== Homo sapiens RNA N(6)-adenosine-methyltransferase METTL16 (METTL16) (entries 1 to 213 of 427) ==

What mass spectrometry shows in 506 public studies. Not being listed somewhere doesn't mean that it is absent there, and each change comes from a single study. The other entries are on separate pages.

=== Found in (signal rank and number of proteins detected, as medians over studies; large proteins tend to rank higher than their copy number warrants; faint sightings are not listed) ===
  blastocyst: rank 99 of 5800 (1 study)
  germinal vesicle oocytes: rank 210 of 6000 (1 study)
  2-cell embryo: rank 370 of 6100 (1 study)
  iPSC-derived midbrain progenitor cells: rank 1100 of 6700 (1 study)
  Hs 578T cells: rank 1200 of 5500 (1 study)
  JJN-3 cells: rank 1800 of 8400 (1 study)
  embryoid bodies: rank 1700 of 7200 (1 study)
  MUTZ-3 cells: rank 1300 of 4200 (1 study)
  hESC-derived organoids: rank 1800 of 7200 (1 study)
  CHP-212 cells: rank 940 of 1900 (1 study)
  D283 Med cells: rank 2100 of 9600 (1 study)
  MEL202 R625G-DEG cells: rank 2100 of 7900 (1 study)
  KBM-7 cells: rank 2000 of 7500 (1 study)
  cultured breast cell line: rank 2000 of 6900 (1 study)
  AMO-1 cells: rank 1800 of 5300 (1 study)
  OCI-Ly1 cells: rank 2200 of 7900 (1 study)
  iPSC-derived neural cells: rank 2300 of 8300 (1 study)
  naive T cells: rank 1800 of 5400 (1 study)
  stem cell-derived cerebral organoids: rank 1900 of 5600 (1 study)
  H1792 cells: rank 1400 of 2900 (1 study)
  LGG275 astrocytoma cells: rank 1900 of 5300 (1 study)
  A549-hACE2 cells (Homo sapiens with Severe acute respiratory syndrome coronavirus 2): rank 2200 of 6700 (1 study)
  NCI-H929 cells: rank 2400 of 8500 (1 study)
  RC-K8 cells: rank 2300 of 7800 (1 study)
  A549-hACE2 cells: rank 2200 of 6700 (1 study)
  A549 cells (Homo sapiens with Human adenovirus C serotype 5): rank 2000 of 5600 (1 study)
  Ramos cells: rank 2200 of 6700 (2 studies, 1700 to 2800)
  SK-MEL-28 cells: rank 2900 of 11000 (1 study)
  A549 cells (Homo sapiens with Influenza A virus): rank 2300 of 7100 (4 studies, 1800 to 3400)
  tonsil: rank 2000 of 5000 (1 study)
  cardiac organoids: rank 1700 of 3700 (1 study)
  neural stem cells: rank 2600 of 8400 (2 studies, 2200 to 3000)
  BT-549 cells: rank 2400 of 7000 (3 studies, 2000 to 2900)
  pluripotent stem cells: rank 2200 of 5600 (1 study)
  trophectoderm-like cells: rank 2700 of 8600 (1 study)
  iPSC-derived neurons: rank 2400 of 6900 (5 studies, 1300 to 5000)
  NALM-6 cells: rank 2600 of 8100 (1 study)
  LP-1 cells: rank 2600 of 8100 (1 study)
  SW620 cells: rank 2400 of 6800 (3 studies, 2200 to 2500)
  cervical squamous cell carcinoma cells: rank 2400 of 6300 (1 study)
  medulloblastoma tumor: rank 2700 of 8300 (1 study)
  KMS-34 cells: rank 2100 of 4700 (1 study)
  OPM-2 cells: rank 2700 of 8100 (1 study)
  neural progenitor cells: rank 2600 of 7300 (3 studies, 2500 to 3300)
  brain organoids (Homo sapiens with Oropouche virus): rank 2200 of 5200 (1 study)
  chronic lymphocytic leukemia cells: rank 1900 of 3800 (3 studies, 1800 to 2100)
  iPSC-derived cardiac cells: rank 2600 of 6800 (1 study)
  induced pluripotent stem cells: rank 2800 of 7800 (13 studies, middle half 2300 to 3600)
  LNCaP cells: rank 2500 of 6400 (4 studies, 2000 to 4400)
  lymphoma cell lines: rank 3000 of 9100 (1 study)
  MM.1S cells: rank 2500 of 6100 (6 studies, 1800 to 3800)
  Kasumi-1 cells: rank 2100 of 4500 (1 study)
  HCT-15 cells: rank 2300 of 5400 (1 study)
  iPS cells: rank 2100 of 4300 (3 studies, 1700 to 2700)
  TEX cells: rank 2600 of 6800 (1 study)
  imBMEP-A cells: rank 1900 of 3500 (1 study)
  OVCAR-8 cells: rank 2600 of 6300 (2 studies, 1800 to 3400)
  Jurkat cells: rank 2600 of 6700 (12 studies, middle half 2300 to 2900)
  SK-MEL-2 cells: rank 2600 of 6600 (1 study)
  VCaP cells: rank 2600 of 6300 (2 studies, 2400 to 2700)
  T-ALL cells: rank 2800 of 7500 (1 study)
  iPSC-derived neuronal cells: rank 2800 of 7600 (1 study)
  colon cancer cells: rank 2600 of 6100 (1 study)
  PSN1 cells: rank 3100 of 8900 (1 study)
  1321N1 cells: rank 3400 of 11000 (1 study)
  kidney organoids: rank 2000 of 3500 (1 study)
  cancer cell lines: rank 2800 of 6900 (2 studies, 1700 to 3800)
  A549 cells: rank 2800 of 6900 (21 studies, middle half 2300 to 3200)
  skin tumor: rank 2700 of 6500 (1 study)
  iPSC-derived cardiomyocytes: rank 3100 of 8600 (2 studies, 3100 to 3200)
  A549 cells (Homo sapiens with Severe acute respiratory syndrome coronavirus 2): rank 2300 of 4500 (3 studies, 2000 to 3600)
  cortical organoids: rank 2000 of 3400 (1 study)
  NCI-H1975 cells: rank 3000 of 7900 (1 study)
  MCF-7 cells: rank 2800 of 6900 (15 studies, middle half 2600 to 3500)
  Ewing sarcoma xenograft tumors (Homo sapiens with Mus musculus): rank 2500 of 5600 (1 study)
  CD4+CCR6+ T cells: rank 2400 of 5000 (1 study)
  A2780 cells: rank 3000 of 7600 (2 studies, 2600 to 3300)
  NCI-H660 cells: rank 3300 of 9500 (1 study)
  DU145 cells: rank 2700 of 6200 (2 studies, 2600 to 2800)
  T cells: rank 2300 of 4600 (2 studies, 1400 to 3300)
  NCI-H23 cells: rank 2700 of 6100 (2 studies, 1700 to 3600)
  A549 cells (Homo sapiens with Influenza B virus): rank 2600 of 5300 (1 study)
  placenta barrier model: rank 2900 of 7000 (1 study)
  AML cells: rank 2800 of 6200 (2 studies, 2000 to 3500)
  UPMD2 cells: rank 2000 of 3200 (1 study)
  hematopoietic stem cells: rank 2100 of 3500 (1 study)
  embryonic stem cells: rank 3000 of 7200 (5 studies, 2500 to 3300)
  memory T cells: rank 2600 of 5500 (1 study)
  SW480 cells: rank 3100 of 7900 (5 studies, 2800 to 4100)
  JeKo-1 cells: rank 2600 of 5500 (1 study)
  U251 cells: rank 2900 of 6600 (2 studies, 2600 to 3200)
  UM-UC-3 cells: rank 2500 of 5200 (1 study)
  SU.86.86 cells: rank 3200 of 7900 (1 study)
  PNT1A cells: rank 2600 of 5300 (1 study)
  MEG-01 cells: rank 3100 of 7300 (2 studies, 2600 to 3500)
  HEK293 cells: rank 3000 of 7200 (25 studies, middle half 2800 to 3500)
  EA.hy926 cells: rank 3200 of 7900 (2 studies, 2900 to 3500)
  medulloblastoma: rank 3200 of 7700 (2 studies, 2700 to 3600)
  H460 cells: rank 3000 of 6500 (1 study)
  Ishikawa cells: rank 3000 of 6800 (1 study)
  Caco-2 cells (Homo sapiens with Severe acute respiratory syndrome coronavirus 2): rank 2600 of 5100 (4 studies, 2100 to 4300)
  endothelial colony forming cells: rank 3400 of 8300 (1 study)
  UPMM2 cells: rank 2000 of 3000 (1 study)
  fibroblasts (Homo sapiens with Human betaherpesvirus 5): rank 3100 of 6900 (1 study)
  cerebral organoids: rank 3100 of 7200 (4 studies, 2800 to 3600)
  H1299 cells: rank 3200 of 7500 (2 studies, 2600 to 3800)
  vertebra: rank 2800 of 5700 (1 study)
  cultured cancer cells: rank 3400 of 8300 (1 study)
  Mast97 cells: rank 3500 of 8700 (1 study)
  HaCaT cells (Homo sapiens with Human alphaherpesvirus 1): rank 2800 of 5800 (1 study)
  A1847 cells: rank 2500 of 4400 (1 study)
  HCT116 cells: rank 3000 of 6500 (20 studies, middle half 2400 to 3700)
  CD34+ hematopoietic stem/progenitor cells: rank 3100 of 7000 (1 study)
  H441 cells: rank 3300 of 7700 (2 studies, 2700 to 3900)
  HEK293T cells: rank 3000 of 6300 (30 studies, middle half 2500 to 3600)
  HAP1 cells: rank 3200 of 7100 (10 studies, middle half 2400 to 4000)
  RCC4 cells: rank 3000 of 6300 (1 study)
  T47D cells: rank 2900 of 5800 (2 studies, 2300 to 3500)
  RKO cells: rank 2900 of 5900 (7 studies, 1100 to 3600)
  DLD-1 cells: rank 3300 of 7800 (4 studies, 3100 to 3600)
  A549 cells (Homo sapiens with Simian adenovirus Y25 with Severe acute respiratory syndrome coronavirus 2): rank 3000 of 6400 (1 study)
  HCCLM3 cells: rank 2900 of 5800 (1 study)
  DAOY cells: rank 3200 of 7000 (1 study)
  HL-60 cells: rank 2300 of 3800 (1 study)
  prostate tumor orthograft (Homo sapiens with Mus musculus): rank 2100 of 3100 (1 study)
  iPSC-derived cardiomyocyte differentiation culture: rank 2500 of 4400 (1 study)
  pancreatic cancer cells: rank 3200 of 7000 (2 studies, 3100 to 3300)
  TIG-3 cells: rank 3100 of 6700 (1 study)
  SNU-C5 cells (Homo sapiens with Escherichia coli): rank 3700 of 9100 (1 study)
  telencephalic organoids: rank 3000 of 5900 (1 study)
  LS180 cells: rank 4000 of 11000 (1 study)
  mobilized peripheral blood CD34+ cells: rank 3500 of 8300 (1 study)
  A673 cells: rank 3000 of 5900 (2 studies)
  K562 cells: rank 3200 of 6900 (16 studies, middle half 3100 to 3900)
  T2 cells: rank 2700 of 4700 (1 study)
  Caco-2 cells: rank 3100 of 6000 (4 studies, 2200 to 4200)
  SaOS-2 cells: rank 3300 of 7000 (1 study)
  KM12C cells: rank 3300 of 6800 (1 study)
  HT-29 cells: rank 3600 of 8300 (4 studies, 3300 to 4700)
  SNU-C5 cells: rank 3500 of 8000 (1 study)
  fibroblasts (Homo sapiens with Murine respirovirus): rank 3400 of 7300 (1 study)
  HT-1080 cells: rank 3600 of 8200 (3 studies, 3200 to 5100)
  leukemic stem/progenitor cells: rank 3500 of 7800 (1 study)
  GSC456 glioblastoma stem cells: rank 3400 of 7000 (1 study)
  BT-474 cells: rank 3100 of 6100 (3 studies, 2000 to 3900)
  dermal microvascular endothelial cells: rank 3300 of 6700 (2 studies, 2600 to 4000)
  MDA-MB-468 cells: rank 3800 of 8800 (2 studies, 3500 to 4000)
  KM12 cells: rank 3000 of 5500 (2 studies, 2900 to 3100)
  KYSE-270 cells: rank 3700 of 8300 (1 study)
  naive pluripotent stem cells: rank 2700 of 4300 (1 study)
  mammary epithelial and breast cancer cell lines: rank 2700 of 4300 (1 study)
  NB1 cells: rank 3700 of 8300 (2 studies, 3600 to 3800)
  KCNR cells: rank 3800 of 8700 (1 study)
  Burkitt lymphoma tumor: rank 2800 of 4900 (1 study)
  OV81.2 cells: rank 3500 of 7200 (1 study)
  22Rv1 cells: rank 3400 of 6700 (3 studies, 3300 to 4400)
  brain: rank 3300 of 6300 (1 study)
  double-positive cells: rank 3100 of 5800 (1 study)
  OECM-1 cells: rank 3400 of 6700 (1 study)
  induced neurons: rank 3600 of 7600 (3 studies, 3000 to 4900)
  HMy2.C1R cells: rank 3600 of 7700 (1 study)
  KM12SM cells: rank 3400 of 6700 (1 study)
  neurons: rank 3100 of 5800 (1 study)
  MV4-11 cells: rank 3400 of 6700 (5 studies, 2000 to 4000)
  SH-SY5Y cells: rank 3700 of 8000 (10 studies, middle half 3100 to 4200)
  RS4;11 cells: rank 3200 of 5800 (1 study)
  fibroblasts: rank 3500 of 7000 (4 studies, 3200 to 4900)
  MAST109 cells: rank 3900 of 8700 (1 study)
  H9 embryonic stem cells: rank 2800 of 4600 (1 study)
  HUVEC-CS cells: rank 3200 of 5900 (1 study)
  T24 cells: rank 3700 of 7700 (2 studies, 3400 to 4100)
  IMR-90 cells: rank 3600 of 7500 (1 study)
  HLE-B3 cells: rank 2900 of 4600 (1 study)
  SUM159PT cells: rank 3400 of 6400 (3 studies, 3200 to 4500)
  melanoma: rank 3700 of 7400 (2 studies, 2200 to 5100)
  THP-1 cells (Homo sapiens with Semliki Forest virus): rank 3000 of 4900 (1 study)
  SEM cells: rank 3900 of 8100 (1 study)
  urothelial cells (Homo sapiens with BK polyomavirus): rank 3700 of 7500 (1 study)
  MOLT-4 cells: rank 3200 of 5600 (2 studies, 3000 to 3400)
  Flp-In T-REx 293 cells: rank 3900 of 8300 (1 study)
  BLM cells: rank 3800 of 7700 (1 study)
  SK-N-BE(2) cells: rank 3500 of 6600 (2 studies, 3200 to 3800)
  THP-1 macrophages: rank 3600 of 7100 (1 study)
  THP-1 macrophages (Homo sapiens with Vaccinia virus): rank 3700 of 7200 (1 study)
  SET-2 cells: rank 3300 of 5900 (1 study)
  articular chondrocytes: rank 3700 of 7200 (1 study)
  WM239A cells: rank 3700 of 7200 (1 study)
  HaCaT cells: rank 4000 of 8400 (3 studies, 2800 to 4100)
  BT-20 cells: rank 3900 of 8100 (1 study)
  A375 cells: rank 3500 of 6400 (8 studies, middle half 3100 to 3900)
  A-498 cells: rank 3800 of 7400 (1 study)
  PC-3 cells: rank 3700 of 7200 (6 studies, 1900 to 5200)
  pancreatic islets: rank 3700 of 6900 (1 study)
  iPSC-derived retinal pigment epithelium: rank 3800 of 7600 (1 study)
  colon organoids: rank 3800 of 7500 (1 study)
  peripheral blood leukocytes: rank 2800 of 4100 (1 study)
  GP2d cells: rank 3500 of 6200 (1 study)
  SD-1 cells: rank 3400 of 5700 (1 study)
  OCI-AML2 cells: rank 3200 of 5200 (2 studies, 2500 to 4000)
  U2OS cells: rank 3800 of 7300 (6 studies, 3400 to 4800)
  PL-21 cells: rank 3400 of 5700 (1 study)
  PANC-1 cells: rank 4100 of 8200 (2 studies, 3900 to 4200)
  urothelial cells: rank 3900 of 7500 (1 study)
  HepG2 cells: rank 4000 of 7800 (12 studies, middle half 3700 to 4300)
  MOLM-13 cells: rank 3400 of 5800 (3 studies, 1900 to 3700)
  Huh7 cells: rank 3900 of 7500 (8 studies, middle half 3200 to 4100)
  peripheral blood mononuclear cells: rank 3500 of 5900 (3 studies, 1300 to 3700)
  SIG-M5 cells: rank 3400 of 5800 (1 study)
  MIA PaCa-2 cells: rank 3600 of 6500 (6 studies, 3100 to 4200)
  THP-1 cells: rank 3500 of 6100 (8 studies, middle half 2600 to 3900)
  U1 cells (Homo sapiens with Human immunodeficiency virus 1): rank 3600 of 6400 (1 study)
  aortic smooth muscle cells: rank 3300 of 5300 (1 study)
  HFFF-TERT fibroblasts (Homo sapiens with Vaccinia virus): rank 3700 of 6500 (2 studies, 3300 to 4000)